Pseudomonas putida Large ribosomal subunit protein uL24 (rplX)

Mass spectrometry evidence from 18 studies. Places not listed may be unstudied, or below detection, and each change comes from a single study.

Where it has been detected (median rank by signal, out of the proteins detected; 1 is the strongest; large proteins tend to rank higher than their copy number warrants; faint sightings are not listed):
cultured cells  #130 of 2000 (17 studies, middle half 81 to 160)

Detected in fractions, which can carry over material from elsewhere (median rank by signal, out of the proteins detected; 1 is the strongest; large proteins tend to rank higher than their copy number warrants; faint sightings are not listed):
cultured cells, membranes  #190 of 2400 (1 study)

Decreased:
membrane-enriched fraction of cultured Pseudomonas putida BIRD-1 ΔaepXVW mutant cells | 2-aminoethylphosphonate as sole phosphorus source vs low phosphate | 3.7-fold (n=3)
cells of engineered Pseudomonas putida KT2440 strains | evolved strain LSM1 vs parental strain JE3692, both in high sugar mixture medium | 1.5-fold (n=4)
Pseudomonas putida KT2440 isoprenol-producing CRISPRi strains | CRISPRi of PP_0812, PP_0815 vs control strain | 1.6-fold (n=3)
Pseudomonas putida KT2440 isoprenol-producing CRISPRi strains | CRISPRi of PP_0813, PP_0815, PP_1317 vs control strain | 1.7-fold (n=3)
Pseudomonas putida KT2440 CRISPRi strains engineered for isoprenol production | CRISPRi PP_0368+PP_0812+PP_0813+PP_0815 vs control strain | 1.5-fold (n=3)
Pseudomonas putida KT2440 CRISPRi strains engineered for isoprenol production | CRISPRi PP_0751+PP_0815+PP_4189 vs control strain | 1.9-fold (n=3)
Pseudomonas putida KT2440 CRISPRi strains engineered for isoprenol production | CRISPRi PP_0751+PP_4192 vs control strain | 1.6-fold (n=3)
Pseudomonas putida KT2440 CRISPRi strains engineered for isoprenol production | CRISPRi PP_0812+PP_0815+PP_4189 vs control strain | 1.6-fold (n=3); this study has 2 more such comparisons